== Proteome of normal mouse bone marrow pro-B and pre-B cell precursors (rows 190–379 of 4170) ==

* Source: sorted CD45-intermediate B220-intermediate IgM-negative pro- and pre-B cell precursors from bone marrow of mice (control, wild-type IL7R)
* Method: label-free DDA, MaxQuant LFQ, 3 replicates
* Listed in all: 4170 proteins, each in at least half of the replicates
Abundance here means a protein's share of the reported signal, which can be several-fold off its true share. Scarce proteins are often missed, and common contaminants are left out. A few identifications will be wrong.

gene_name	name	amount (%)
P4hb	Protein disulfide-isomerase	0.091
Rps11	Small ribosomal subunit protein uS17	0.09
Rps8	Small ribosomal subunit protein eS8	0.09
Clic1	Chloride intracellular channel protein 1	0.09
Mdh1	Malate dehydrogenase, cytoplasmic	0.088
Lig1	DNA ligase 1	0.086
Smarca4	SWI/SNF-related matrix-associated actin-dependent regulator of chromatin subfamily A member 4	0.086
Rpl23a	Large ribosomal subunit protein uL23	0.086
Hnrnpc	Heterogeneous nuclear ribonucleoproteins C1/C2	0.085
Rbbp7	Histone-binding protein RBBP7	0.085
Eif3a	Eukaryotic translation initiation factor 3 subunit A	0.084
Dhx15	ATP-dependent RNA helicase DHX15	0.084
Rps12	Small ribosomal subunit protein eS12	0.084
Ppp2r1a	Serine/threonine-protein phosphatase 2A 65 kDa regulatory subunit A alpha isoform	0.084
Rps14	Small ribosomal subunit protein uS11	0.084
Eftud2	116 kDa U5 small nuclear ribonucleoprotein component	0.083
Pafah1b3	Platelet-activating factor acetylhydrolase IB subunit alpha1	0.083
Rpl14	Large ribosomal subunit protein eL14	0.083
Anp32a	Acidic leucine-rich nuclear phosphoprotein 32 family member A	0.082
Cad	Multifunctional protein CAD	0.082
Matr3	Matrin-3	0.082
Rps20	Small ribosomal subunit protein uS10	0.082
Anp32e	Acidic leucine-rich nuclear phosphoprotein 32 family member E	0.082
Vdac1	Non-selective voltage-gated ion channel VDAC1	0.081
Top1	DNA topoisomerase 1	0.081
Eef1d	Elongation factor 1-delta	0.081
Flna	Filamin-A	0.081
Dars1	Aspartate--tRNA ligase, cytoplasmic	0.08
Eif4a3	Eukaryotic initiation factor 4A-III	0.08
Anp32b	Acidic leucine-rich nuclear phosphoprotein 32 family member B	0.08
Rps7	Small ribosomal subunit protein eS7	0.08
Canx	Calnexin	0.079
Snrpd3	Small nuclear ribonucleoprotein Sm D3	0.079
Esyt1	Extended synaptotagmin-1	0.078
Aldoa	Fructose-bisphosphate aldolase A	0.078
Set	Protein SET	0.077
Il16	Pro-interleukin-16	0.076
Tufm	Elongation factor Tu, mitochondrial	0.076
Smarcc1	SWI/SNF complex subunit SMARCC1	0.076
Smc3	Structural maintenance of chromosomes protein 3	0.076
Rpl11	Large ribosomal subunit protein uL5	0.075
Rpl5	Large ribosomal subunit protein uL18	0.075
H2-D1/H2-L	H-2 class I histocompatibility antigen, D-B alpha chain	0.075
Lgals9	Galectin-9	0.075
Nop56	Nucleolar protein 56	0.075
Smchd1	Structural maintenance of chromosomes flexible hinge domain-containing protein 1	0.075
Hadha	Trifunctional enzyme subunit alpha, mitochondrial	0.074
Ssrp1	FACT complex subunit SSRP1	0.074
Tpr	Nucleoprotein TPR	0.074
Sdha	Succinate dehydrogenase [ubiquinone] flavoprotein subunit, mitochondrial	0.074
Ipo5	Importin-5	0.073
Plcg2	1-phosphatidylinositol 4,5-bisphosphate phosphodiesterase gamma-2	0.073
Inpp5d	Phosphatidylinositol 3,4,5-trisphosphate 5-phosphatase 1	0.072
Park7	Parkinson disease protein 7 homolog	0.072
Smc4	Structural maintenance of chromosomes protein 4	0.072
Tagln2	Transgelin-2	0.072
Eif3b	Eukaryotic translation initiation factor 3 subunit B	0.072
Hp1bp3	Heterochromatin protein 1-binding protein 3	0.072
Lta4h	Leukotriene A-4 hydrolase	0.072
Nap1l1	Nucleosome assembly protein 1-like 1	0.071
Myo1c	Unconventional myosin-Ic	0.071
Ddb1	DNA damage-binding protein 1	0.07
Myh4	Myosin-4	0.07
Hcfc1	Host cell factor 1	0.07
Cat	Catalase	0.07
Xpo1	Exportin-1	0.07
Mif	Macrophage migration inhibitory factor	0.069
Mthfd1	C-1-tetrahydrofolate synthase, cytoplasmic	0.069
Pgam1	Phosphoglycerate mutase 1	0.069
Nasp	Nuclear autoantigenic sperm protein	0.069
Tardbp	TAR DNA-binding protein 43	0.069
Nup210	Nuclear pore membrane glycoprotein 210	0.069
Pde2a	cGMP-dependent 3',5'-cyclic phosphodiesterase	0.069
Rrm1	Ribonucleoside-diphosphate reductase large subunit	0.069
Cand1	Cullin-associated NEDD8-dissociated protein 1	0.068
Rbbp4	Histone-binding protein RBBP4	0.068
Tpi1	Triosephosphate isomerase	0.068
Eprs1	Bifunctional glutamate/proline--tRNA ligase	0.068
Rpn1	Dolichyl-diphosphooligosaccharide--protein glycosyltransferase subunit 1	0.068
Coro7	Coronin-7	0.068
Serbp1	SERPINE1 mRNA-binding protein 1	0.068
Cs	Citrate synthase, mitochondrial	0.067
Rpl12	Large ribosomal subunit protein uL11	0.067
Uba2	SUMO-activating enzyme subunit 2	0.067
Rpl22	Large ribosomal subunit protein eL22	0.067
Dnajc9	DnaJ homolog subfamily C member 9	0.067
Fasn	Fatty acid synthase	0.067
Arpc2	Actin-related protein 2/3 complex subunit 2	0.067
Mthfd1l	Monofunctional C1-tetrahydrofolate synthase, mitochondrial	0.066
Ptpn6	Tyrosine-protein phosphatase non-receptor type 6	0.066
Snrpd2	Small nuclear ribonucleoprotein Sm D2	0.066
Fbl	rRNA 2'-O-methyltransferase fibrillarin	0.065
Myl6	Myosin light polypeptide 6	0.065
Uqcrc1	Cytochrome b-c1 complex subunit 1, mitochondrial	0.065
Ptbp1	Polypyrimidine tract-binding protein 1	0.065
Rps17	Small ribosomal subunit protein eS17	0.065
Ranbp1	Ran-specific GTPase-activating protein	0.065
Rpl18	Large ribosomal subunit protein eL18	0.064
Snd1	Staphylococcal nuclease domain-containing protein 1	0.064
Phb2	Prohibitin-2	0.064
Ruvbl2	RuvB-like 2	0.064
Tpt1	Translationally-controlled tumor protein	0.064
Atp5f1c	ATP synthase F(1) complex subunit gamma, mitochondrial	0.064
Fkbp4	Peptidyl-prolyl cis-trans isomerase FKBP4	0.064
Ezr	Ezrin	0.064
Ncapd2	Condensin complex subunit 1	0.063
Ogdh	2-oxoglutarate dehydrogenase complex component E1	0.063
Fh	Fumarate hydratase, mitochondrial	0.063
Fubp1	Far upstream element-binding protein 1	0.063
Rbm14	RNA-binding protein 14	0.063
Arf1/Arf3	ADP-ribosylation factor 1	0.063
Eif2s3x	Eukaryotic translation initiation factor 2 subunit 3, X-linked	0.062
Calm3/Calm2/Calm1	Calmodulin-3	0.062
Anxa6	Annexin A6	0.061
Psma7	Proteasome subunit alpha type-7	0.061
Psmd11	26S proteasome non-ATPase regulatory subunit 11	0.061
Psma5	Proteasome subunit alpha type-5	0.061
Prmt1	Protein arginine N-methyltransferase 1	0.061
Atp5pd	ATP synthase peripheral stalk subunit d, mitochondrial	0.061
Psmd2	26S proteasome non-ATPase regulatory subunit 2	0.06
St13	Hsc70-interacting protein	0.06
Paics	Bifunctional phosphoribosylaminoimidazole carboxylase/phosphoribosylaminoimidazole succinocarboxamide synthetase	0.06
Hdgf	Hepatoma-derived growth factor	0.06
Prpf19	Pre-mRNA-processing factor 19	0.06
Cbx1	Chromobox protein homolog 1	0.06
Pds5a	Sister chromatid cohesion protein PDS5 homolog A	0.06
Cox4i1	Cytochrome c oxidase subunit 4 isoform 1, mitochondrial	0.059
Eif3c	Eukaryotic translation initiation factor 3 subunit C	0.059
Elavl1	ELAV-like protein 1	0.059
Gart	Trifunctional purine biosynthetic protein adenosine-3	0.059
Rhoa/Rhoc	Transforming protein RhoA	0.059
Ganab	Neutral alpha-glucosidase AB	0.059
Tpm4	Tropomyosin alpha-4 chain	0.058
Rbmxl1	RNA binding motif protein, X-linked-like-1	0.058
Gnai2	Guanine nucleotide-binding protein G(i) subunit alpha-2	0.058
Cbx5	Chromobox protein homolog 5	0.058
Ptgr1	Prostaglandin reductase 1	0.058
Api5	Apoptosis inhibitor 5	0.058
Psap	Prosaposin	0.057
Rpl31	Large ribosomal subunit protein eL31	0.057
Ruvbl1	RuvB-like 1	0.057
Rpl8	Large ribosomal subunit protein uL2	0.057
Alyref/Alyref2	THO complex subunit 4	0.057
Ywhah	14-3-3 protein eta	0.057
Snx2	Sorting nexin-2	0.057
Sae1	SUMO-activating enzyme subunit 1	0.057
Eif2s1	Eukaryotic translation initiation factor 2 subunit 1	0.057
Sf3a1	Splicing factor 3A subunit 1	0.057
Vdac2	Non-selective voltage-gated ion channel VDAC2	0.057
Phb1	Prohibitin 1	0.056
Acly	ATP-citrate synthase	0.056
Ssb	Lupus La protein homolog	0.056
Prdx2	Peroxiredoxin-2	0.056
Pnp	Purine nucleoside phosphorylase	0.056
Fermt3	Fermitin family homolog 3	0.056
Gpi	Glucose-6-phosphate isomerase	0.055
Rps10	Small ribosomal subunit protein eS10	0.055
Acin1	Apoptotic chromatin condensation inducer in the nucleus	0.055
Atp2a2	Sarcoplasmic/endoplasmic reticulum calcium ATPase 2	0.055
Psme1	Proteasome activator complex subunit 1	0.054
Capza2	F-actin-capping protein subunit alpha-2	0.054
Rpl13a	Large ribosomal subunit protein uL13	0.054
Ybx1	Y-box-binding protein 1	0.054
Ranbp2	E3 SUMO-protein ligase RanBP2	0.054
Impdh2	Inosine-5'-monophosphate dehydrogenase 2	0.054
Pebp1	Phosphatidylethanolamine-binding protein 1	0.054
Hnrnpul1	Heterogeneous nuclear ribonucleoprotein U-like protein 1	0.054
Ube2n	Ubiquitin-conjugating enzyme E2 N	0.054
Hnrnpul2	Heterogeneous nuclear ribonucleoprotein U-like protein 2	0.054
Psat1	Phosphoserine aminotransferase	0.053
Ilf3	Interleukin enhancer-binding factor 3	0.053
Psma1	Proteasome subunit alpha type-1	0.053
Rab7a	Ras-related protein Rab-7a	0.053
Ddx17	Probable ATP-dependent RNA helicase DDX17	0.053
Psmd3	26S proteasome non-ATPase regulatory subunit 3	0.053
Puf60	Poly(U)-binding-splicing factor PUF60	0.053
Rpa1	Replication protein A 70 kDa DNA-binding subunit	0.052
Sarnp	SAP domain-containing ribonucleoprotein	0.052
Dock2	Dedicator of cytokinesis protein 2	0.051
Snu13	NHP2-like protein 1	0.051
Psma4	Proteasome subunit alpha type-4	0.051
Idh2	Isocitrate dehydrogenase [NADP], mitochondrial	0.051
Psma6	Proteasome subunit alpha type-6	0.051
Ide	Insulin-degrading enzyme	0.051
Srrt	Serrate RNA effector molecule homolog	0.05
Ddx1	ATP-dependent RNA helicase DDX1	0.05
Copa	Coatomer subunit alpha	0.05
Atp5po	ATP synthase peripheral stalk subunit OSCP, mitochondrial	0.05
Rcc1	Regulator of chromosome condensation	0.05
Lrpprc	Leucine-rich PPR motif-containing protein, mitochondrial	0.05